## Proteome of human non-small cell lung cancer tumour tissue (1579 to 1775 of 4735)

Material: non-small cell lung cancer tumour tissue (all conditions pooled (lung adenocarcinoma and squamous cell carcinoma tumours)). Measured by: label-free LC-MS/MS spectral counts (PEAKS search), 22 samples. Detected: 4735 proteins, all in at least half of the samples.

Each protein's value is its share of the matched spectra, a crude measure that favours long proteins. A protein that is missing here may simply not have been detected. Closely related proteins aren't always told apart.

symbol	protein_name	abundance (%)	seen_in
CASK	Peripheral plasma membrane protein CASK	0.017	22/22
ANP32B	Acidic leucine-rich nuclear phosphoprotein 32 family member B	0.017	22/22
TMED9	Transmembrane emp24 domain-containing protein 9	0.017	22/22
ARF1	ADP-ribosylation factor 1	0.017	15/22
LTBP1	Latent-transforming growth factor beta-binding protein 1	0.017	21/22
RUFY1	RUN and FYVE domain-containing protein 1	0.017	22/22
TOMM22	Mitochondrial import receptor subunit TOM22 homolog	0.017	22/22
SNRPD1	Small nuclear ribonucleoprotein Sm D1	0.017	22/22
PHPT1	14 kDa phosphohistidine phosphatase	0.017	22/22
NCKAP1L	Nck-associated protein 1-like	0.017	22/22
GAPVD1	GTPase-activating protein and VPS9 domain-containing protein 1	0.017	22/22
PMPCA	Mitochondrial-processing peptidase subunit alpha	0.017	22/22
RAD23A	UV excision repair protein RAD23 homolog A	0.017	22/22
PEA15	Astrocytic phosphoprotein PEA-15	0.017	22/22
LPCAT1	Lysophosphatidylcholine acyltransferase 1	0.017	22/22
BPIFB1	BPI fold-containing family B member 1	0.017	15/22
SPON1	Spondin-1	0.017	21/22
PTBP3	Polypyrimidine tract-binding protein 3	0.017	22/22
XPOT	Exportin-T	0.017	22/22
ATP5F1C	ATP synthase F(1) complex subunit gamma, mitochondrial	0.017	22/22
TMX1	Thioredoxin-related transmembrane protein 1	0.017	22/22
MTAP	S-methyl-5'-thioadenosine phosphorylase	0.017	22/22
LACTB	Serine beta-lactamase-like protein LACTB, mitochondrial	0.017	22/22
TIMP1	Metalloproteinase inhibitor 1	0.017	22/22
KYNU	Kynureninase	0.017	22/22
BCL2L13	Bcl-2-like protein 13	0.017	22/22
IGHD	Immunoglobulin heavy constant delta	0.017	18/22
LARP1	La-related protein 1	0.017	22/22
ARHGEF7	Rho guanine nucleotide exchange factor 7	0.017	22/22
MICAL1	[F-actin]-monooxygenase MICAL1	0.017	21/22
PON1	Serum paraoxonase/arylesterase 1	0.017	22/22
CDC42BPB	Serine/threonine-protein kinase MRCK beta	0.017	22/22
CSTF2/CSTF2T	Cleavage stimulation factor subunit 2	0.017	21/22
HNRNPA0	Heterogeneous nuclear ribonucleoprotein A0	0.017	22/22
FKBP3	Peptidyl-prolyl cis-trans isomerase FKBP3	0.017	22/22
FKBP9	Peptidyl-prolyl cis-trans isomerase FKBP9	0.016	21/22
SH3GL1	Endophilin-A2	0.016	22/22
USP39	Ubiquitin carboxyl-terminal hydrolase 39	0.016	22/22
BTF3L4	Transcription factor BTF3 homolog 4	0.016	22/22
ALDH5A1	Succinate-semialdehyde dehydrogenase, mitochondrial	0.016	22/22
BROX	BRO1 domain-containing protein BROX	0.016	22/22
SH3PXD2B	SH3 and PX domain-containing protein 2B	0.016	21/22
UMPS	Uridine 5'-monophosphate synthase	0.016	22/22
FAM3C	Protein FAM3C	0.016	22/22
ARHGEF2	Rho guanine nucleotide exchange factor 2	0.016	22/22
SERBP1	SERPINE1 mRNA-binding protein 1	0.016	22/22
ARHGAP17	Rho GTPase-activating protein 17	0.016	22/22
BZW1	eIF5-mimic protein 2	0.016	22/22
AAK1	AP2-associated protein kinase 1	0.016	22/22
CDH1	Cadherin-1	0.016	22/22
BCLAF1	Bcl-2-associated transcription factor 1	0.016	22/22
SCAMP3	Secretory carrier-associated membrane protein 3	0.016	22/22
ACADS	Short-chain specific acyl-CoA dehydrogenase, mitochondrial	0.016	22/22
RBP1	Retinol-binding protein 1	0.016	22/22
FBLN5	Fibulin-5	0.016	22/22
GPS1	COP9 signalosome complex subunit 1	0.016	22/22
PRKAR1A	cAMP-dependent protein kinase type I-alpha regulatory subunit	0.016	22/22
PLS1	Plastin-1	0.016	20/22
HEBP1	Heme-binding protein 1	0.016	21/22
HMGCL	Hydroxymethylglutaryl-CoA lyase, mitochondrial	0.016	22/22
PARVA	Alpha-parvin	0.016	22/22
PREB	Guanine nucleotide-exchange factor SEC12	0.016	22/22
PDGFRB	Platelet-derived growth factor receptor beta	0.016	22/22
LSM2	U6 snRNA-associated Sm-like protein LSm2	0.016	22/22
CRABP2	Cellular retinoic acid-binding protein 2	0.016	22/22
FBL	rRNA 2'-O-methyltransferase fibrillarin	0.016	22/22
ANPEP	Aminopeptidase N	0.016	21/22
ARMT1	Damage-control phosphatase ARMT1	0.016	22/22
LACTB2	Endoribonuclease LACTB2	0.016	22/22
FDXR	NADPH:adrenodoxin oxidoreductase, mitochondrial	0.016	21/22
SMU1	WD40 repeat-containing protein SMU1	0.016	22/22
ALDH16A1	Aldehyde dehydrogenase family 16 member A1	0.016	22/22
RIGI	Antiviral innate immune response receptor RIG-I	0.016	21/22
SASH3	SAM and SH3 domain-containing protein 3	0.016	22/22
STXBP3	Syntaxin-binding protein 3	0.016	22/22
H4C1	Histone H4	0.016	22/22
FCHO2	F-BAR domain only protein 2	0.016	22/22
TMX3	Protein disulfide-isomerase TMX3	0.016	22/22
DERA	Deoxyribose-phosphate aldolase	0.016	22/22
GALNT7	N-acetylgalactosaminyltransferase 7	0.016	22/22
EPS8	Epidermal growth factor receptor kinase substrate 8	0.016	21/22
ERGIC1	Endoplasmic reticulum-Golgi intermediate compartment protein 1	0.016	22/22
RPS16	Small ribosomal subunit protein uS9	0.016	22/22
QDPR	Dihydropteridine reductase	0.016	21/22
SYNE1	Nesprin-1	0.016	20/22
PSMB5	Proteasome subunit beta type-5	0.016	22/22
PAPSS1	Bifunctional 3'-phosphoadenosine 5'-phosphosulfate synthase 1	0.016	22/22
ARL6IP5	PRA1 family protein 3	0.016	22/22
PIP4K2A	Phosphatidylinositol 5-phosphate 4-kinase type-2 alpha	0.016	21/22
NFKB2	Nuclear factor NF-kappa-B p100 subunit	0.016	22/22
ALYREF	THO complex subunit 4	0.016	22/22
CKMT1A	Creatine kinase U-type, mitochondrial	0.016	19/22
CUL4A	Cullin-4A	0.016	22/22
KHDRBS1	KH domain-containing, RNA-binding, signal transduction-associated protein 1	0.016	22/22
PLEK	Pleckstrin	0.016	22/22
ECI1	Enoyl-CoA delta isomerase 1, mitochondrial	0.016	22/22
PPP6R3	Serine/threonine-protein phosphatase 6 regulatory subunit 3	0.016	21/22
LEMD3	Inner nuclear membrane protein Man1	0.016	21/22
SUCLA2	Succinate--CoA ligase [ADP-forming] subunit beta, mitochondrial	0.016	22/22
DCTN4	Dynactin subunit 4	0.016	22/22
PLEKHO2	Pleckstrin homology domain-containing family O member 2	0.016	22/22
GLUL	Glutamine synthetase	0.016	22/22
RPS7	Small ribosomal subunit protein eS7	0.016	22/22
LRPAP1	Alpha-2-macroglobulin receptor-associated protein	0.016	22/22
TSNAX	Translin-associated protein X	0.016	22/22
TCIRG1	V-type proton ATPase 116 kDa subunit a 3	0.016	22/22
LAMB2	Laminin subunit beta-2	0.016	22/22
SUMF2	Inactive C-alpha-formylglycine-generating enzyme 2	0.016	22/22
CLEC3B	Tetranectin	0.016	22/22
TBCD	Tubulin-specific chaperone D	0.016	21/22
UNC13D	Protein unc-13 homolog D	0.016	22/22
SNTB1	Beta-1-syntrophin	0.016	22/22
THUMPD1	THUMP domain-containing protein 1	0.016	22/22
KPNA2	Importin subunit alpha-1	0.016	22/22
CACNA2D1	Voltage-dependent calcium channel subunit alpha-2/delta-1	0.016	22/22
NIT1	Deaminated glutathione amidase	0.016	22/22
TUBA4A	Tubulin alpha-4A chain	0.016	22/22
NUDT5	ADP-sugar pyrophosphatase	0.016	22/22
PCMT1	Protein-L-isoaspartate(D-aspartate) O-methyltransferase	0.016	22/22
EML3	Echinoderm microtubule-associated protein-like 3	0.015	22/22
IGLL5	Immunoglobulin lambda-like polypeptide 5	0.015	22/22
MTA2	Metastasis-associated protein MTA2	0.015	22/22
PARP9	Protein mono-ADP-ribosyltransferase PARP9	0.015	21/22
AGFG1	Arf-GAP domain and FG repeat-containing protein 1	0.015	22/22
ETFDH	Electron transfer flavoprotein-ubiquinone oxidoreductase, mitochondrial	0.015	22/22
SSBP1	Single-stranded DNA-binding protein, mitochondrial	0.015	22/22
SUPT6H	Transcription elongation factor SPT6	0.015	22/22
HS1BP3	HCLS1-binding protein 3	0.015	22/22
ITGA5	Integrin alpha-5	0.015	22/22
TM9SF4	Transmembrane 9 superfamily member 4	0.015	22/22
GGCT	Gamma-glutamylcyclotransferase	0.015	22/22
PSAT1	Phosphoserine aminotransferase	0.015	21/22
DUSP3	Dual specificity protein phosphatase 3	0.015	22/22
POLR2B	DNA-directed RNA polymerase II subunit RPB2	0.015	22/22
NUP88	Nuclear pore complex protein Nup88	0.015	22/22
DDX23	Probable ATP-dependent RNA helicase DDX23	0.015	22/22
KIAA1217	Sickle tail protein homolog	0.015	22/22
CPSF6	Cleavage and polyadenylation specificity factor subunit 6	0.015	22/22
HLA-B	HLA class I histocompatibility antigen, B alpha chain	0.015	21/22
EIF2B5	Translation initiation factor eIF2B subunit epsilon	0.015	21/22
STX12	Syntaxin-12	0.015	22/22
ENDOD1	Endonuclease domain-containing 1 protein	0.015	21/22
TUBG1/TUBG2	Tubulin gamma-1 chain	0.015	21/22
WASHC4	WASH complex subunit 4	0.015	22/22
FNDC3B	Fibronectin type III domain-containing protein 3B	0.015	21/22
EIF1	Eukaryotic translation initiation factor 1	0.015	22/22
TIMM44	Mitochondrial import inner membrane translocase subunit TIM44	0.015	22/22
IMPA1	Inositol monophosphatase 1	0.015	22/22
DGKA	Diacylglycerol kinase alpha	0.015	22/22
STT3B	Dolichyl-diphosphooligosaccharide--protein glycosyltransferase subunit STT3B	0.015	22/22
EIF2B4	Translation initiation factor eIF2B subunit delta	0.015	21/22
HK2	Hexokinase-2	0.015	21/22
NUDC	Nuclear migration protein nudC	0.015	22/22
RPL8	Large ribosomal subunit protein uL2	0.015	22/22
H2BC12/H2BC12L/H2BC5/…	Histone H2B type 1-K	0.015	22/22
KRT9	Keratin, type I cytoskeletal 9	0.015	11/22
SEC24B	Protein transport protein Sec24B	0.015	21/22
PYCR1	Pyrroline-5-carboxylate reductase 1, mitochondrial	0.015	21/22
EEFSEC	Selenocysteine-specific elongation factor	0.015	22/22
ELMO2	Engulfment and cell motility protein 2	0.015	22/22
PGM2L1	Glucose 1,6-bisphosphate synthase	0.015	21/22
NIPSNAP2	Protein NipSnap homolog 2	0.015	22/22
NLN	Neurolysin, mitochondrial	0.015	22/22
ARHGAP45	Rho GTPase-activating protein 45	0.015	20/22
ACAP2	Arf-GAP with coiled-coil, ANK repeat and PH domain-containing protein 2	0.015	21/22
F11R	Junctional adhesion molecule A	0.015	22/22
MGST3	Glutathione S-transferase 3, mitochondrial	0.015	22/22
STAT5B	Signal transducer and activator of transcription 5B	0.015	22/22
RDX	Radixin	0.015	22/22
NCK1	SH2/SH3 adapter protein NCK1	0.015	20/22
PRPF4	U4/U6 small nuclear ribonucleoprotein Prp4	0.015	20/22
SNAP23	Synaptosomal-associated protein 23	0.015	22/22
NAPG	Gamma-soluble NSF attachment protein	0.015	22/22
CTSG	Cathepsin G	0.015	22/22
WDR5	WD repeat-containing protein 5	0.015	22/22
BCKDHA	2-oxoisovalerate dehydrogenase subunit alpha, mitochondrial	0.015	22/22
IDH3G	Isocitrate dehydrogenase [NAD] subunit gamma, mitochondrial	0.015	22/22
ARHGAP18	Rho GTPase-activating protein 18	0.015	22/22
AIMP2	Aminoacyl tRNA synthase complex-interacting multifunctional protein 2	0.015	22/22
RPS20	Small ribosomal subunit protein uS10	0.015	21/22
WAS	Actin nucleation-promoting factor WAS	0.015	22/22
PPP6R1	Serine/threonine-protein phosphatase 6 regulatory subunit 1	0.015	22/22
COL4A2	Collagen alpha-2(IV) chain	0.015	22/22
SLC25A1	Tricarboxylate transport protein, mitochondrial	0.015	22/22
FIP1L1	Pre-mRNA 3'-end-processing factor FIP1	0.015	21/22
RPL23A	Large ribosomal subunit protein uL23	0.015	21/22
SNX3	Sorting nexin-3	0.015	22/22
UCHL3	Ubiquitin carboxyl-terminal hydrolase isozyme L3	0.015	22/22
KLKB1	Plasma kallikrein	0.015	22/22
CLINT1	Clathrin interactor 1	0.015	22/22
QSOX1	Sulfhydryl oxidase 1	0.015	21/22
SGPL1	Sphingosine-1-phosphate lyase 1	0.015	22/22
CPPED1	Serine/threonine-protein phosphatase CPPED1	0.015	22/22
DYNLT1	Dynein light chain Tctex-type 1	0.015	22/22
HMGB3	High mobility group protein B3	0.015	22/22
H2AC4/H2AC11/H2AC7/…	Histone H2A type 1-B/E	0.015	18/22
IL4I1	L-amino-acid oxidase	0.015	22/22